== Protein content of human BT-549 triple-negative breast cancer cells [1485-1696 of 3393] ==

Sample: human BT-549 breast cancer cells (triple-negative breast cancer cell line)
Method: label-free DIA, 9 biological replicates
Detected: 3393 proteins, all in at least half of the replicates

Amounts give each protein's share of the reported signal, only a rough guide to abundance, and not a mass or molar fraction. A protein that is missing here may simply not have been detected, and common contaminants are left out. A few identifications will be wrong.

Phenylalanine--tRNA ligase beta subunit (FARSB): 86 ppm; Zinc finger CCCH domain-containing protein 14 (ZC3H14): 86 ppm; Nuclear pore complex protein Nup93 (NUP93): 85 ppm; LRP chaperone MESD (MESD): 85 ppm; Protein phosphatase 1 regulatory subunit 14B (PPP1R14B): 85 ppm; Ataxin-10 (ATXN10): 85 ppm; AP-1 complex subunit gamma-1 (AP1G1): 85 ppm; Glutaredoxin-3 (GLRX3): 85 ppm; Charged multivesicular body protein 5 (CHMP5): 85 ppm; Fatty acid CoA ligase Acsl3 (ACSL3): 85 ppm; Pyridoxal kinase (PDXK): 84 ppm; Chromatin target of PRMT1 protein (CHTOP): 84 ppm; Eukaryotic translation initiation factor 2A (EIF2A): 84 ppm; NudC domain-containing protein 3 (NUDCD3): 84 ppm; Cytoplasmic dynein 1 light intermediate chain 2 (DYNC1LI2): 84 ppm; Guanylate-binding protein 1 (GBP1): 84 ppm; Deoxycytidylate deaminase (DCTD): 84 ppm; Peptidyl-prolyl cis-trans isomerase FKBP8 (FKBP8): 84 ppm; Putative RNA-binding protein Luc7-like 2 (LUC7L2): 83 ppm; Chromodomain-helicase-DNA-binding protein 4 (CHD4): 83 ppm; NADH dehydrogenase [ubiquinone] 1 alpha subcomplex subunit 8 (NDUFA8): 83 ppm; Signal transducing adapter molecule 1 (STAM): 83 ppm.
COP9 signalosome complex subunit 3 (COPS3): 83 ppm; CUGBP Elav-like family member 1 (CELF1): 83 ppm; Transmembrane emp24 domain-containing protein 4 (TMED4): 83 ppm; Phostensin (PPP1R18): 83 ppm; DNA mismatch repair protein Msh6 (MSH6): 83 ppm; Translation initiation factor eIF2B subunit epsilon (EIF2B5): 83 ppm; Extended synaptotagmin-2 (ESYT2): 83 ppm; Serine/arginine-rich splicing factor 10 (SRSF10): 83 ppm; Ornithine aminotransferase, mitochondrial (OAT): 83 ppm; Clathrin light chain B (CLTB): 83 ppm; Ras-related protein Rap-1b (RAP1B): 82 ppm; Receptor expression-enhancing protein 5 (REEP5): 82 ppm; Glutaminyl-peptide cyclotransferase-like protein (QPCTL): 82 ppm; Adenylate kinase isoenzyme 1 (AK1): 82 ppm; Very-long-chain (3R)-3-hydroxyacyl-CoA dehydratase 3 (HACD3): 82 ppm; Derlin-1 (DERL1): 82 ppm; Golgi-resident adenosine 3',5'-bisphosphate 3'-phosphatase (BPNT2): 82 ppm; Transcription factor BTF3 (BTF3): 82 ppm; Nardilysin (NRDC): 82 ppm; Protein phosphatase 1G (PPM1G): 82 ppm; Small ribosomal subunit protein mS40 (MRPS18B): 82 ppm; ATP-dependent zinc metalloprotease YME1L1 (YME1L1): 82 ppm.
Flavin reductase (NADPH) (BLVRB): 82 ppm; OCIA domain-containing protein 1 (OCIAD1): 81 ppm; Glutamine--fructose-6-phosphate aminotransferase [isomerizing] 1 (GFPT1): 81 ppm; Rab3 GTPase-activating protein catalytic subunit (RAB3GAP1): 81 ppm; Enhancer of mRNA-decapping protein 4 (EDC4): 81 ppm; Protein scribble homolog (SCRIB): 81 ppm; Serine/threonine-protein phosphatase PGAM5, mitochondrial (PGAM5): 81 ppm; Rho guanine nucleotide exchange factor 7 (ARHGEF7): 81 ppm; Prostaglandin reductase 1 (PTGR1): 81 ppm; Transportin-3 (TNPO3): 81 ppm; RING finger protein 214 (RNF214): 80 ppm; Notchless protein homolog 1 (NLE1): 80 ppm; Transcriptional activator protein Pur-alpha (PURA): 80 ppm; Gamma-soluble NSF attachment protein (NAPG): 80 ppm; 28S rRNA (cytosine(4447)-C(5))-methyltransferase (NOP2): 80 ppm; Nuclear pore complex protein Nup107 (NUP107): 80 ppm; Dynamin-1-like protein (DNM1L): 80 ppm; Glutaminase kidney isoform, mitochondrial (GLS): 80 ppm; Density-regulated protein (DENR): 80 ppm; Charged multivesicular body protein 2b (CHMP2B): 80 ppm; Paralemmin-1 (PALM): 79 ppm; Insulin-like growth factor 2 mRNA-binding protein 2 (IGF2BP2): 79 ppm.
Delta(3,5)-Delta(2,4)-dienoyl-CoA isomerase, mitochondrial (ECH1): 79 ppm; Mothers against decapentaplegic homolog 2 (SMAD2): 79 ppm; THO complex subunit 3 (THOC3): 79 ppm; Syntaxin-4 (STX4): 79 ppm; Ras suppressor protein 1 (RSU1): 79 ppm; Glycylpeptide N-tetradecanoyltransferase 1 (NMT1): 79 ppm; Breast cancer anti-estrogen resistance protein 1 (BCAR1): 79 ppm; Large ribosomal subunit protein bL12m (MRPL12): 79 ppm; Very-long-chain enoyl-CoA reductase (TECR): 79 ppm; Aspartate--tRNA ligase, mitochondrial (DARS2): 78 ppm; Pyrroline-5-carboxylate reductase 1, mitochondrial (PYCR1): 78 ppm; Large ribosomal subunit protein eL37 (RPL37): 78 ppm; EF-hand domain-containing protein D2 (EFHD2): 78 ppm; Phenylalanine--tRNA ligase alpha subunit (FARSA): 78 ppm; Small ribosomal subunit protein mS27 (MRPS27): 78 ppm; E3 ubiquitin-protein ligase CHIP (STUB1): 78 ppm; Mitochondrial import receptor subunit TOM22 homolog (TOMM22): 78 ppm; Interferon-induced, double-stranded RNA-activated protein kinase (EIF2AK2): 77 ppm; Glia maturation factor beta (GMFB): 77 ppm; N(G),N(G)-dimethylarginine dimethylaminohydrolase 1 (DDAH1): 77 ppm; Alpha-taxilin (TXLNA): 77 ppm; 26S proteasome non-ATPase regulatory subunit 10 (PSMD10): 77 ppm.
tRNA (guanine(6)-N(2))-methyltransferase THUMP3 (THUMPD3): 77 ppm; Cdc42-interacting protein 4 (TRIP10): 77 ppm; Serine/arginine-rich splicing factor 9 (SRSF9): 77 ppm; Large ribosomal subunit protein mL53 (MRPL53): 76 ppm; Protein-glutamine gamma-glutamyltransferase 2 (TGM2): 76 ppm; Early endosome antigen 1 (EEA1): 76 ppm; Signal transducer and activator of transcription 3 (STAT3): 76 ppm; Inhibitor of nuclear factor kappa-B kinase-interacting protein (IKBIP): 76 ppm; FAST kinase domain-containing protein 4 (TBRG4): 76 ppm; Methylosome protein WDR77 (WDR77): 76 ppm; Clathrin light chain A (CLTA): 76 ppm; Nucleolar complex protein 2 homolog (NOC2L): 76 ppm; ADP-ribosylation factor GTPase-activating protein 2 (ARFGAP2): 76 ppm; Small COPII coat GTPase SAR1B (SAR1B): 76 ppm; Glioma pathogenesis-related protein 1 (GLIPR1): 76 ppm; Small glutamine-rich tetratricopeptide repeat-containing protein beta (SGTB): 76 ppm; NADH dehydrogenase [ubiquinone] iron-sulfur protein 5 (NDUFS5): 76 ppm; Rabankyrin-5 (ANKFY1): 76 ppm; NADH dehydrogenase [ubiquinone] iron-sulfur protein 8, mitochondrial (NDUFS8): 76 ppm; Galactokinase (GALK1): 75 ppm; mRNA decay activator protein ZFP36L1 (ZFP36L1): 75 ppm; Thimet oligopeptidase (THOP1): 75 ppm.
pre-rRNA 2'-O-ribose RNA methyltransferase FTSJ3 (FTSJ3): 75 ppm; WD repeat-containing protein 43 (WDR43): 75 ppm; Complex I assembly factor ACAD9, mitochondrial (ACAD9): 75 ppm; Nicastrin (NCSTN): 75 ppm; Dynein axonemal assembly factor 5 (DNAAF5): 75 ppm; Thyroid hormone receptor-associated protein 3 (THRAP3): 75 ppm; Serine/threonine-protein phosphatase 4 catalytic subunit (PPP4C): 75 ppm; Golgin subfamily A member 3 (GOLGA3): 74 ppm; Thymidine phosphorylase (TYMP): 74 ppm; DNA-directed RNA polymerases I and III subunit RPAC2 (POLR1D): 74 ppm; Ras-related GTP-binding protein A (RRAGA): 74 ppm; Replication protein A 14 kDa subunit (RPA3): 74 ppm; 5'-3' exoribonuclease 2 (XRN2): 74 ppm; GDP-fucose protein O-fucosyltransferase 1 (POFUT1): 74 ppm; Crk-like protein (CRKL): 74 ppm; Guanine nucleotide-binding protein subunit alpha-11 (GNA11): 74 ppm; Protein RER1 (RER1): 74 ppm; Ubiquitin-conjugating enzyme E2 E3 (UBE2E3): 74 ppm; Ataxin-2-like protein (ATXN2L): 74 ppm; Eukaryotic translation initiation factor 1b (EIF1B/EIF1): 73 ppm; Antiviral innate immune response receptor RIG-I (RIGI): 73 ppm; Solute carrier family 35 member F6 (SLC35F6): 73 ppm.
Hydroxymethylglutaryl-CoA lyase, mitochondrial (HMGCL): 73 ppm; GDP-mannose 4,6 dehydratase (GMDS): 73 ppm; F-actin-capping protein subunit alpha-2 (CAPZA2): 73 ppm; V-type proton ATPase subunit C 1 (ATP6V1C1): 73 ppm; 2-oxoadipate dehydrogenase complex component E1 (DHTKD1): 73 ppm; Sorting nexin-18 (SNX18): 73 ppm; Aminopeptidase B (RNPEP): 73 ppm; Arf-GAP domain and FG repeat-containing protein 1 (AGFG1): 73 ppm; NADH dehydrogenase [ubiquinone] 1 alpha subcomplex subunit 9, mitochondrial (NDUFA9): 73 ppm; Epsin-1 (EPN1): 73 ppm; Double-stranded RNA-binding protein Staufen homolog 1 (STAU1): 73 ppm; G-rich sequence factor 1 (GRSF1): 73 ppm; Polyglutamine-binding protein 1 (PQBP1): 72 ppm; Guanine nucleotide-binding protein-like 3 (GNL3): 72 ppm; Thrombospondin-1 (THBS1): 72 ppm; Isoleucine--tRNA ligase, mitochondrial (IARS2): 72 ppm; NADH dehydrogenase [ubiquinone] iron-sulfur protein 6, mitochondrial (NDUFS6): 72 ppm; RNA-binding protein RO60 (RO60): 72 ppm; Periodic tryptophan protein 1 homolog (PWP1): 72 ppm; Poliovirus receptor (PVR): 72 ppm; Histone acetyltransferase type B catalytic subunit (HAT1): 72 ppm; Guanine nucleotide-binding protein-like 1 (GNL1): 72 ppm.
ATP-dependent RNA helicase DDX18 (DDX18): 72 ppm; Argininosuccinate synthase (ASS1): 72 ppm; CDGSH iron-sulfur domain-containing protein 2 (CISD2): 72 ppm; Transmembrane protein 205 (TMEM205): 72 ppm; Death-associated protein 1 (DAP): 71 ppm; Ras-related protein Rab-35 (RAB35): 71 ppm; NADH dehydrogenase [ubiquinone] flavoprotein 1, mitochondrial (NDUFV1): 71 ppm; Cytochrome b-c1 complex subunit 7 (UQCRB): 71 ppm; Rap1 GTPase-GDP dissociation stimulator 1 (RAP1GDS1): 71 ppm; NADH dehydrogenase [ubiquinone] 1 alpha subcomplex subunit 10, mitochondrial (NDUFA10): 71 ppm; Cysteine and histidine-rich domain-containing protein 1 (CHORDC1): 71 ppm; Elongator complex protein 1 (ELP1): 71 ppm; MYG1 exonuclease (MYG1): 70 ppm; Kinetochore protein NDC80 homolog (NDC80): 70 ppm; Histone-binding protein RBBP7 (RBBP7): 70 ppm; Deubiquitinating protein VCPIP1 (VCPIP1): 70 ppm; N-alpha-acetyltransferase 50 (NAA50): 70 ppm; BAG family molecular chaperone regulator 3 (BAG3): 70 ppm; Glycerol-3-phosphate phosphatase (PGP): 70 ppm; Importin-4 (IPO4): 70 ppm; COP9 signalosome complex subunit 1 (GPS1): 70 ppm; AP-3 complex subunit beta-1 (AP3B1): 70 ppm.
Transcription elongation factor SPT5 (SUPT5H): 70 ppm; Copper transport protein ATOX1 (ATOX1): 70 ppm; Signal recognition particle subunit SRP68 (SRP68): 70 ppm; Oligoribonuclease, mitochondrial (REXO2): 69 ppm; Ribosome-recycling factor, mitochondrial (MRRF): 69 ppm; Ribosomal RNA processing protein 1 homolog B (RRP1B): 69 ppm; Huntingtin-interacting protein K (HYPK): 69 ppm; Nuclear pore complex protein Nup214 (NUP214): 69 ppm; NEDD8-activating enzyme E1 regulatory subunit (NAE1): 69 ppm; Eukaryotic translation initiation factor 4 gamma 2 (EIF4G2): 69 ppm; Histone-lysine N-methyltransferase EHMT1 (EHMT1): 69 ppm; Gamma-glutamylcyclotransferase (GGCT): 69 ppm; Mitochondrial antiviral-signaling protein (MAVS): 69 ppm; ADP-ribosylation factor 6 (ARF6): 69 ppm; ETS domain-containing transcription factor ERF (ERF): 69 ppm; Protein PBDC1 (PBDC1): 69 ppm; Dystonin (DST): 69 ppm; Midkine (MDK): 68 ppm; Anamorsin (CIAPIN1): 68 ppm; E3 ubiquitin-protein ligase UBR4 (UBR4): 68 ppm; Dr1-associated corepressor (DRAP1): 68 ppm; Methionine aminopeptidase 1 (METAP1): 68 ppm.
Regulator of nonsense transcripts 1 (UPF1): 68 ppm; Acylphosphatase-1 (ACYP1): 68 ppm; MAP7 domain-containing protein 1 (MAP7D1): 68 ppm; Mitochondrial import receptor subunit TOM70 (TOMM70): 68 ppm; Structural maintenance of chromosomes protein 1A (SMC1A): 67 ppm; NADH dehydrogenase [ubiquinone] 1 subunit C2 (NDUFC2): 67 ppm; Clathrin interactor 1 (CLINT1): 67 ppm; FLYWCH family member 2 (FLYWCH2): 67 ppm; RNA polymerase II subunit A C-terminal domain phosphatase SSU72 (SSU72): 67 ppm; V-type proton ATPase subunit G 1 (ATP6V1G1): 67 ppm; Beta-1,4-galactosyltransferase 1 (B4GALT1): 67 ppm; Zinc finger RNA-binding protein (ZFR): 67 ppm; Spliceosome associated factor 3, U4/U6 recycling protein (SART3): 67 ppm; Tubulin--tyrosine ligase-like protein 12 (TTLL12): 67 ppm.